Amuc_1591 Cytidyltransferase-related domain protein in Akkermansia muciniphila

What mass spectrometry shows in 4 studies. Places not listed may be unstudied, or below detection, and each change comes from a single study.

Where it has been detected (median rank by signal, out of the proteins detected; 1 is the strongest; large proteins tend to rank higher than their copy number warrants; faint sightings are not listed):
* cultured cells	#350 of 1100 (2 studies, 260 to 440)
* feces (Mus musculus with Bacteroides caecimuris with Akkermansia muciniphila)	#2400 of 3900 (1 study)

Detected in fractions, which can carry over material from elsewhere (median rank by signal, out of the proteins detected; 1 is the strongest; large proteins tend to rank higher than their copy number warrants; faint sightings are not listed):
* cultured cells, extracellular vesicles	#100 of 1200 (1 study)

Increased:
* feces of gnotobiotic mice colonized with Bacteroides caecimuris; added Akkermansia muciniphila vs Bacteroides caecimuris alone, in control mice: quantified only in wild type, +Akkermansia (n=6)
* feces of gnotobiotic mice colonized with Bacteroides caecimuris; added Akkermansia muciniphila vs Bacteroides caecimuris alone, in Hsp60-deleted mice: quantified only in Hsp60 deletion, +Akkermansia (n=6)

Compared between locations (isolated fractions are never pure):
* secreted fractions of Akkermansia muciniphila culture medium; extracellular vesicles vs EV-free supernatant: 7.1x higher (n=3)